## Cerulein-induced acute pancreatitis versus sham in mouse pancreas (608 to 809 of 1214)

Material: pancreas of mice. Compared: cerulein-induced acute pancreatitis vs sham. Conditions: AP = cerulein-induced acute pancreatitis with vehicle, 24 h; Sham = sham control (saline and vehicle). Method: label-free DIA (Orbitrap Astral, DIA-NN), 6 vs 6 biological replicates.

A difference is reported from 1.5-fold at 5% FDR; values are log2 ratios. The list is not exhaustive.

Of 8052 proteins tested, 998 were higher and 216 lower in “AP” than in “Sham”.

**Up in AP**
{"Symbol": "Gch1", "Log2 ratio": "+1.2", "Consistent replicates": "6/6", "q": "1e-06"}
{"Symbol": "Zbtb21", "Log2 ratio": "+1.2", "Consistent replicates": "6/6", "q": 0.0004}
{"Symbol": "Cfd", "Log2 ratio": "+1.2", "Consistent replicates": "6/6", "q": 0.001}
{"Symbol": "Thbs1", "Log2 ratio": "+1.2", "Consistent replicates": "6/6", "q": 0.0006}
{"Symbol": "Stk10", "Log2 ratio": "+1.2", "Consistent replicates": "6/6", "q": 0.005}
{"Symbol": "Stk4", "Log2 ratio": "+1.1", "Consistent replicates": "6/6", "q": 0.003}
{"Symbol": "Tgfbi", "Log2 ratio": "+1.1", "Consistent replicates": "6/6", "q": 0.0002}
{"Symbol": "Dnmt1", "Log2 ratio": "+1.1", "Consistent replicates": "6/6", "q": "3e-05"}
{"Symbol": "Ifi30", "Log2 ratio": "+1.1", "Consistent replicates": "6/6", "q": 0.0002}
{"Symbol": "Ifi205a", "Log2 ratio": "+1.1", "Consistent replicates": "6/6", "q": 0.0004}
{"Symbol": "Serpinb9", "Log2 ratio": "+1.1", "Consistent replicates": "6/6", "q": "4e-08"}
{"Symbol": "Prim2", "Log2 ratio": "+1.1", "Consistent replicates": "5/5", "q": 0.04}
{"Symbol": "Nefm", "Log2 ratio": "+1.1", "Consistent replicates": "3/3", "q": 0.008}
{"Symbol": "Ifi203", "Log2 ratio": "+1.1", "Consistent replicates": "5/6", "q": 0.03}
{"Symbol": "Igkv5-39", "Log2 ratio": "+1.1", "Consistent replicates": "6/6", "q": 0.05}
{"Symbol": "Rin3", "Log2 ratio": "+1.1", "Consistent replicates": "4/4", "q": 0.009}
{"Symbol": "Skap2", "Log2 ratio": "+1.1", "Consistent replicates": "6/6", "q": 0.01}
{"Symbol": "Krt8", "Log2 ratio": "+1.1", "Consistent replicates": "6/6", "q": "4e-07"}
{"Symbol": "Pbxip1", "Log2 ratio": "+1.1", "Consistent replicates": "6/6", "q": "3e-05"}
{"Symbol": "Grn", "Log2 ratio": "+1.1", "Consistent replicates": "6/6", "q": "1e-06"}
{"Symbol": "B2m", "Log2 ratio": "+1.1", "Consistent replicates": "6/6", "q": 0.0003}
{"Symbol": "Coq8b", "Log2 ratio": "+1.1", "Consistent replicates": "6/6", "q": "9e-06"}
{"Symbol": "Fam13a", "Log2 ratio": "+1.1", "Consistent replicates": "6/6", "q": 0.0009}
{"Symbol": "Kdelr2", "Log2 ratio": "+1.1", "Consistent replicates": "6/6", "q": 0.008}
{"Symbol": "Hat1", "Log2 ratio": "+1.1", "Consistent replicates": "6/6", "q": "6e-05"}
{"Symbol": "Arhgap9", "Log2 ratio": "+1.1", "Consistent replicates": "6/6", "q": 0.005}
{"Symbol": "Elmo1", "Log2 ratio": "+1.1", "Consistent replicates": "6/6", "q": 0.004}
{"Symbol": "Cd5l", "Log2 ratio": "+1.1", "Consistent replicates": "6/6", "q": 0.003}
{"Symbol": "Ifi35", "Log2 ratio": "+1.1", "Consistent replicates": "6/6", "q": 0.0001}
{"Symbol": "Rasgrp2", "Log2 ratio": "+1.1", "Consistent replicates": "5/5", "q": 0.02}
{"Symbol": "Cfp", "Log2 ratio": "+1.1", "Consistent replicates": "6/6", "q": 0.0009}
{"Symbol": "Rgs10", "Log2 ratio": "+1.1", "Consistent replicates": "6/6", "q": 0.01}
{"Symbol": "Qsox1", "Log2 ratio": "+1.1", "Consistent replicates": "6/6", "q": "4e-05"}
{"Symbol": "Igkv8-24", "Log2 ratio": "+1.1", "Consistent replicates": "6/6", "q": 0.02}
{"Symbol": "Abhd5", "Log2 ratio": "+1.1", "Consistent replicates": "6/6", "q": 0.001}
{"Symbol": "Ddb2", "Log2 ratio": "+1.1", "Consistent replicates": "6/6", "q": 0.0001}
{"Symbol": "Serpinf1", "Log2 ratio": "+1.1", "Consistent replicates": "6/6", "q": 0.0006}
{"Symbol": "Ifitm2", "Log2 ratio": "+1.1", "Consistent replicates": "6/6", "q": "2e-05"}
{"Symbol": "Col4a2", "Log2 ratio": "+1.1", "Consistent replicates": "6/6", "q": 0.01}
{"Symbol": "P01675", "Log2 ratio": "+1.1", "Consistent replicates": "6/6", "q": 0.01}
{"Symbol": "Igkv12-44", "Log2 ratio": "+1.1", "Consistent replicates": "6/6", "q": 0.02}
{"Symbol": "Def6", "Log2 ratio": "+1.1", "Consistent replicates": "6/6", "q": 0.006}
{"Symbol": "C2", "Log2 ratio": "+1.1", "Consistent replicates": "6/6", "q": 0.0007}
{"Symbol": "Bcl10", "Log2 ratio": "+1.1", "Consistent replicates": "6/6", "q": "7e-06"}
{"Symbol": "Sparc", "Log2 ratio": "+1.1", "Consistent replicates": "6/6", "q": 0.002}
{"Symbol": "Sesn2", "Log2 ratio": "+1.1", "Consistent replicates": "6/6", "q": 0.0001}
{"Symbol": "Ehbp1l1", "Log2 ratio": "+1.1", "Consistent replicates": "6/6", "q": 0.0007}
{"Symbol": "Igfals", "Log2 ratio": "+1.1", "Consistent replicates": "6/6", "q": 0.0004}
{"Symbol": "Fcn1", "Log2 ratio": "+1.1", "Consistent replicates": "6/6", "q": 0.004}
{"Symbol": "F13a1", "Log2 ratio": "+1.1", "Consistent replicates": "6/6", "q": 0.005}
{"Symbol": "Pltp", "Log2 ratio": "+1.1", "Consistent replicates": "5/6", "q": 0.009}
{"Symbol": "Alb", "Log2 ratio": "+1.1", "Consistent replicates": "6/6", "q": 0.001}
{"Symbol": "Ighm", "Log2 ratio": "+1.1", "Consistent replicates": "5/6", "q": 0.02}
{"Symbol": "Cfhr1", "Log2 ratio": "+1.1", "Consistent replicates": "6/6", "q": 0.002}
{"Symbol": "F13b", "Log2 ratio": "+1.1", "Consistent replicates": "6/6", "q": 0.002}
{"Symbol": "Aen", "Log2 ratio": "+1.1", "Consistent replicates": "6/6", "q": 0.01}
{"Symbol": "Sp110", "Log2 ratio": "+1.1", "Consistent replicates": "6/6", "q": 0.02}
{"Symbol": "Il1rap", "Log2 ratio": "+1.1", "Consistent replicates": "6/6", "q": 0.003}
{"Symbol": "Prdm2", "Log2 ratio": "+1.1", "Consistent replicates": "6/6", "q": 0.006}
{"Symbol": "Ugt1a7", "Log2 ratio": "+1.1", "Consistent replicates": "6/6", "q": 0.01}
{"Symbol": "Plcg2", "Log2 ratio": "+1.1", "Consistent replicates": "6/6", "q": 0.0001}
{"Symbol": "Igkv12-41", "Log2 ratio": "+1.1", "Consistent replicates": "5/5", "q": 0.04}
{"Symbol": "Itga2", "Log2 ratio": "+1.1", "Consistent replicates": "5/5", "q": 0.001}
{"Symbol": "Ino80", "Log2 ratio": "+1.1", "Consistent replicates": "5/5", "q": 0.01}
{"Symbol": "Col12a1", "Log2 ratio": "+1.1", "Consistent replicates": "4/5", "q": 0.04}
{"Symbol": "Pzp", "Log2 ratio": "+1.1", "Consistent replicates": "6/6", "q": 0.002}
{"Symbol": "Pdlim2", "Log2 ratio": "+1.1", "Consistent replicates": "6/6", "q": 0.0004}
{"Symbol": "Serpini1", "Log2 ratio": "+1.1", "Consistent replicates": "6/6", "q": "6e-05"}
{"Symbol": "Mafk", "Log2 ratio": "+1.1", "Consistent replicates": "6/6", "q": 0.0008}
{"Symbol": "Ahr", "Log2 ratio": "+1.1", "Consistent replicates": "3/3", "q": 0.02}
{"Symbol": "Dnmt3a", "Log2 ratio": "+1.1", "Consistent replicates": "6/6", "q": 0.0005}
{"Symbol": "Mlkl", "Log2 ratio": "+1.1", "Consistent replicates": "6/6", "q": 0.0004}
{"Symbol": "Syde1", "Log2 ratio": "+1.1", "Consistent replicates": "3/3", "q": 0.008}
{"Symbol": "Fyb1", "Log2 ratio": "+1.1", "Consistent replicates": "6/6", "q": 0.006}
{"Symbol": "Bak1", "Log2 ratio": "+1.1", "Consistent replicates": "6/6", "q": 0.001}
{"Symbol": "Fcgr1", "Log2 ratio": "+1.1", "Consistent replicates": "6/6", "q": 0.007}
{"Symbol": "Enpp2", "Log2 ratio": "+1.0", "Consistent replicates": "6/6", "q": 0.01}
{"Symbol": "Upp1", "Log2 ratio": "+1.0", "Consistent replicates": "6/6", "q": "3e-05"}
{"Symbol": "Btk", "Log2 ratio": "+1.0", "Consistent replicates": "5/5", "q": 0.006}
{"Symbol": "Parp14", "Log2 ratio": "+1.0", "Consistent replicates": "6/6", "q": 0.0002}
{"Symbol": "Myo1c", "Log2 ratio": "+1.0", "Consistent replicates": "6/6", "q": 0.0001}
{"Symbol": "Msn", "Log2 ratio": "+1.0", "Consistent replicates": "6/6", "q": 0.0006}
{"Symbol": "C1qc", "Log2 ratio": "+1.0", "Consistent replicates": "6/6", "q": 0.005}
{"Symbol": "Gfpt2", "Log2 ratio": "+1.0", "Consistent replicates": "6/6", "q": 0.0006}
{"Symbol": "Kdm5a", "Log2 ratio": "+1.0", "Consistent replicates": "6/6", "q": 0.009}
{"Symbol": "Agps", "Log2 ratio": "+1.0", "Consistent replicates": "6/6", "q": "2e-05"}
{"Symbol": "Cd180", "Log2 ratio": "+1.0", "Consistent replicates": "6/6", "q": 0.005}
{"Symbol": "Renbp", "Log2 ratio": "+1.0", "Consistent replicates": "6/6", "q": 0.003}
{"Symbol": "Alg10b", "Log2 ratio": "+1.0", "Consistent replicates": "6/6", "q": 0.01}
{"Symbol": "Ifi47", "Log2 ratio": "+1.0", "Consistent replicates": "6/6", "q": 0.03}
{"Symbol": "Eps8l1", "Log2 ratio": "+1.0", "Consistent replicates": "5/5", "q": 0.02}
{"Symbol": "Naaa", "Log2 ratio": "+1.0", "Consistent replicates": "6/6", "q": 0.004}
{"Symbol": "Cnn2", "Log2 ratio": "+1.0", "Consistent replicates": "5/6", "q": 0.02}
{"Symbol": "Sfn", "Log2 ratio": "+1.0", "Consistent replicates": "6/6", "q": 0.0002}
{"Symbol": "Cttnbp2nl", "Log2 ratio": "+1.0", "Consistent replicates": "6/6", "q": "3e-05"}
{"Symbol": "C1s1", "Log2 ratio": "+1.0", "Consistent replicates": "6/6", "q": 0.004}
{"Symbol": "Znf668", "Log2 ratio": "+1.0", "Consistent replicates": "5/5", "q": 0.003}
{"Symbol": "Apon", "Log2 ratio": "+1.0", "Consistent replicates": "6/6", "q": 0.03}
{"Symbol": "Ighv4-1", "Log2 ratio": "+1.0", "Consistent replicates": "6/6", "q": 0.009}
{"Symbol": "Psmb9", "Log2 ratio": "+1.0", "Consistent replicates": "6/6", "q": 0.01}
{"Symbol": "Slc25a17", "Log2 ratio": "+1.0", "Consistent replicates": "6/6", "q": 0.04}
{"Symbol": "Krt18", "Log2 ratio": "+1.0", "Consistent replicates": "6/6", "q": "5e-06"}
{"Symbol": "Uqcc3", "Log2 ratio": "+1.0", "Consistent replicates": "6/6", "q": 0.003}
{"Symbol": "Lcp1", "Log2 ratio": "+1.0", "Consistent replicates": "6/6", "q": 0.009}
{"Symbol": "Noxa1", "Log2 ratio": "+1.0", "Consistent replicates": "5/5", "q": 0.004}
{"Symbol": "Abhd2", "Log2 ratio": "+1.0", "Consistent replicates": "6/6", "q": 0.0002}
{"Symbol": "Ifnar2", "Log2 ratio": "+1.0", "Consistent replicates": "6/6", "q": 0.0003}
{"Symbol": "Asb3", "Log2 ratio": "+1.0", "Consistent replicates": "6/6", "q": 0.004}
{"Symbol": "Dnase2", "Log2 ratio": "+1.0", "Consistent replicates": "6/6", "q": "3e-05"}
{"Symbol": "Serpinb6b", "Log2 ratio": "+1.0", "Consistent replicates": "6/6", "q": 0.001}
{"Symbol": "Fscn1", "Log2 ratio": "+1.0", "Consistent replicates": "6/6", "q": 0.03}
{"Symbol": "Qki", "Log2 ratio": "+1.0", "Consistent replicates": "6/6", "q": 0.0005}
{"Symbol": "Fli1", "Log2 ratio": "+1.0", "Consistent replicates": "5/5", "q": 0.05}
{"Symbol": "H2-Q4", "Log2 ratio": "+1.0", "Consistent replicates": "6/6", "q": 0.005}
{"Symbol": "Hmga1", "Log2 ratio": "+1.0", "Consistent replicates": "5/6", "q": 0.006}
{"Symbol": "Htra1", "Log2 ratio": "+1.0", "Consistent replicates": "6/6", "q": 0.0007}
{"Symbol": "Selenop", "Log2 ratio": "+1.0", "Consistent replicates": "6/6", "q": 0.0006}
{"Symbol": "Peak1", "Log2 ratio": "+1.0", "Consistent replicates": "6/6", "q": 0.001}
{"Symbol": "Timm17a", "Log2 ratio": "+1.0", "Consistent replicates": "5/5", "q": 0.001}
{"Symbol": "Fsaf1", "Log2 ratio": "+1.0", "Consistent replicates": "6/6", "q": "8e-06"}
{"Symbol": "Nfkb2", "Log2 ratio": "+1.0", "Consistent replicates": "6/6", "q": "2e-05"}
{"Symbol": "P01646", "Log2 ratio": "+1.0", "Consistent replicates": "6/6", "q": 0.001}
{"Symbol": "Tnk1", "Log2 ratio": "+1.0", "Consistent replicates": "6/6", "q": "4e-05"}
{"Symbol": "Rtn4", "Log2 ratio": "+1.0", "Consistent replicates": "6/6", "q": "2e-07"}
{"Symbol": "Senp1", "Log2 ratio": "+1.0", "Consistent replicates": "6/6", "q": 0.006}
{"Symbol": "F5", "Log2 ratio": "+1.0", "Consistent replicates": "6/6", "q": 0.03}
{"Symbol": "P06330", "Log2 ratio": "+1.0", "Consistent replicates": "6/6", "q": 0.02}
{"Symbol": "Calcoco1", "Log2 ratio": "+1.0", "Consistent replicates": "6/6", "q": "4e-06"}
{"Symbol": "Plekhm1", "Log2 ratio": "+1.0", "Consistent replicates": "6/6", "q": 0.0009}
{"Symbol": "Igha", "Log2 ratio": "+1.0", "Consistent replicates": "6/6", "q": 0.007}
{"Symbol": "Dock11", "Log2 ratio": "+1.0", "Consistent replicates": "6/6", "q": "6e-06"}
{"Symbol": "Lig1", "Log2 ratio": "+1.0", "Consistent replicates": "6/6", "q": 0.001}
{"Symbol": "Arhgef6", "Log2 ratio": "+1.0", "Consistent replicates": "6/6", "q": 0.01}
{"Symbol": "Mtnd4", "Log2 ratio": "+1.0", "Consistent replicates": "6/6", "q": 0.03}
{"Symbol": "Rab32", "Log2 ratio": "+1.0", "Consistent replicates": "6/6", "q": 0.003}
{"Symbol": "Rnf213", "Log2 ratio": "+1.0", "Consistent replicates": "6/6", "q": 0.0003}
{"Symbol": "Hirip3", "Log2 ratio": "+1.0", "Consistent replicates": "6/6", "q": 0.001}
{"Symbol": "P01643", "Log2 ratio": "+1.0", "Consistent replicates": "6/6", "q": 0.02}
{"Symbol": "Serpina7", "Log2 ratio": "+1.0", "Consistent replicates": "6/6", "q": 0.001}
{"Symbol": "Pcolce", "Log2 ratio": "+1.0", "Consistent replicates": "6/6", "q": "7e-05"}
{"Symbol": "Igfbp7", "Log2 ratio": "+1.0", "Consistent replicates": "6/6", "q": "5e-05"}
{"Symbol": "Slc23a2", "Log2 ratio": "+1.0", "Consistent replicates": "4/4", "q": 0.05}
{"Symbol": "Zbp1", "Log2 ratio": "+1.0", "Consistent replicates": "5/6", "q": 0.04}
{"Symbol": "Ighv1-81", "Log2 ratio": "+1.0", "Consistent replicates": "6/6", "q": 0.02}
{"Symbol": "Hexa", "Log2 ratio": "+1.0", "Consistent replicates": "6/6", "q": 0.0004}
{"Symbol": "Zfand3", "Log2 ratio": "+1.0", "Consistent replicates": "5/5", "q": 0.003}
{"Symbol": "Slfn5", "Log2 ratio": "+1.0", "Consistent replicates": "6/6", "q": 0.0003}
{"Symbol": "Col4a1", "Log2 ratio": "+1.0", "Consistent replicates": "6/6", "q": 0.02}
{"Symbol": "Ptger3", "Log2 ratio": "+1.0", "Consistent replicates": "6/6", "q": 0.007}
{"Symbol": "C4b", "Log2 ratio": "+1.0", "Consistent replicates": "6/6", "q": 0.007}
{"Symbol": "Slc38a1", "Log2 ratio": "+1.0", "Consistent replicates": "5/6", "q": 0.01}
{"Symbol": "P4ha2", "Log2 ratio": "+0.9", "Consistent replicates": "6/6", "q": "5e-05"}
{"Symbol": "Spin1", "Log2 ratio": "+0.9", "Consistent replicates": "6/6", "q": 0.0003}
{"Symbol": "Lbr", "Log2 ratio": "+0.9", "Consistent replicates": "6/6", "q": 0.0008}
{"Symbol": "Gvin1", "Log2 ratio": "+0.9", "Consistent replicates": "6/6", "q": 0.004}
{"Symbol": "Trafd1", "Log2 ratio": "+0.9", "Consistent replicates": "6/6", "q": "5e-05"}
{"Symbol": "Lgmn", "Log2 ratio": "+0.9", "Consistent replicates": "6/6", "q": "9e-05"}
{"Symbol": "Dnajb9", "Log2 ratio": "+0.9", "Consistent replicates": "6/6", "q": 0.0003}
{"Symbol": "Rhou", "Log2 ratio": "+0.9", "Consistent replicates": "6/6", "q": 0.002}
{"Symbol": "Zfp36l1", "Log2 ratio": "+0.9", "Consistent replicates": "6/6", "q": 0.0003}
{"Symbol": "Col7a1", "Log2 ratio": "+0.9", "Consistent replicates": "6/6", "q": "7e-06"}
{"Symbol": "Tax1bp1", "Log2 ratio": "+0.9", "Consistent replicates": "6/6", "q": "9e-07"}
{"Symbol": "Pak1", "Log2 ratio": "+0.9", "Consistent replicates": "6/6", "q": 0.003}
{"Symbol": "Themis2", "Log2 ratio": "+0.9", "Consistent replicates": "6/6", "q": 0.05}
{"Symbol": "Lcat", "Log2 ratio": "+0.9", "Consistent replicates": "5/6", "q": 0.02}
{"Symbol": "Fmo1", "Log2 ratio": "+0.9", "Consistent replicates": "6/6", "q": 0.01}
{"Symbol": "Q3UE31", "Log2 ratio": "+0.9", "Consistent replicates": "6/6", "q": 0.0002}
{"Symbol": "Rasa3", "Log2 ratio": "+0.9", "Consistent replicates": "6/6", "q": 0.003}
{"Symbol": "Sell", "Log2 ratio": "+0.9", "Consistent replicates": "6/6", "q": 0.002}
{"Symbol": "C1qb", "Log2 ratio": "+0.9", "Consistent replicates": "6/6", "q": 0.01}
{"Symbol": "Irs2", "Log2 ratio": "+0.9", "Consistent replicates": "6/6", "q": 0.02}
{"Symbol": "Fdft1", "Log2 ratio": "+0.9", "Consistent replicates": "6/6", "q": "2e-06"}
{"Symbol": "Tmem176b", "Log2 ratio": "+0.9", "Consistent replicates": "6/6", "q": "3e-05"}
{"Symbol": "Sqstm1", "Log2 ratio": "+0.9", "Consistent replicates": "6/6", "q": 0.0003}
{"Symbol": "Pla2g7", "Log2 ratio": "+0.9", "Consistent replicates": "6/6", "q": 0.04}
{"Symbol": "Cdk1", "Log2 ratio": "+0.9", "Consistent replicates": "4/4", "q": 0.01}
{"Symbol": "Dtx4", "Log2 ratio": "+0.9", "Consistent replicates": "5/5", "q": 0.02}
{"Symbol": "Herpud2", "Log2 ratio": "+0.9", "Consistent replicates": "6/6", "q": 0.002}
{"Symbol": "Ddr1", "Log2 ratio": "+0.9", "Consistent replicates": "6/6", "q": "3e-05"}
{"Symbol": "Anxa3", "Log2 ratio": "+0.9", "Consistent replicates": "6/6", "q": "2e-05"}
{"Symbol": "P4ha1", "Log2 ratio": "+0.9", "Consistent replicates": "6/6", "q": 0.0001}
{"Symbol": "Misp", "Log2 ratio": "+0.9", "Consistent replicates": "3/3", "q": 0.04}
{"Symbol": "Pola1", "Log2 ratio": "+0.9", "Consistent replicates": "6/6", "q": 0.006}
{"Symbol": "Rpl15", "Log2 ratio": "+0.9", "Consistent replicates": "6/6", "q": 0.004}
{"Symbol": "Mapk7", "Log2 ratio": "+0.9", "Consistent replicates": "5/5", "q": 0.004}
{"Symbol": "Dclk1", "Log2 ratio": "+0.9", "Consistent replicates": "6/6", "q": 0.005}
{"Symbol": "Slco2a1", "Log2 ratio": "+0.9", "Consistent replicates": "6/6", "q": 0.003}
{"Symbol": "LRWD1", "Log2 ratio": "+0.9", "Consistent replicates": "5/5", "q": 0.003}
{"Symbol": "Irf2bpl", "Log2 ratio": "+0.9", "Consistent replicates": "6/6", "q": "2e-06"}
{"Symbol": "Ifit3", "Log2 ratio": "+0.9", "Consistent replicates": "6/6", "q": 0.004}
{"Symbol": "Crispld2", "Log2 ratio": "+0.9", "Consistent replicates": "3/3", "q": 0.008}
{"Symbol": "Rab31", "Log2 ratio": "+0.9", "Consistent replicates": "6/6", "q": 0.001}
{"Symbol": "Soat1", "Log2 ratio": "+0.9", "Consistent replicates": "6/6", "q": 0.03}
{"Symbol": "Rtkn", "Log2 ratio": "+0.9", "Consistent replicates": "6/6", "q": "4e-06"}
{"Symbol": "Filip1l", "Log2 ratio": "+0.9", "Consistent replicates": "6/6", "q": 0.003}
{"Symbol": "Polk", "Log2 ratio": "+0.9", "Consistent replicates": "6/6", "q": 0.02}
{"Symbol": "Lifr", "Log2 ratio": "+0.9", "Consistent replicates": "6/6", "q": 0.0007}
{"Symbol": "Tax1bp3", "Log2 ratio": "+0.9", "Consistent replicates": "6/6", "q": "2e-06"}
{"Symbol": "Ctsb", "Log2 ratio": "+0.9", "Consistent replicates": "6/6", "q": "3e-07"}
{"Symbol": "Ube2s", "Log2 ratio": "+0.9", "Consistent replicates": "4/4", "q": 0.02}
{"Symbol": "C1qa", "Log2 ratio": "+0.9", "Consistent replicates": "6/6", "q": 0.003}
{"Symbol": "Plgrkt", "Log2 ratio": "+0.9", "Consistent replicates": "5/6", "q": 0.01}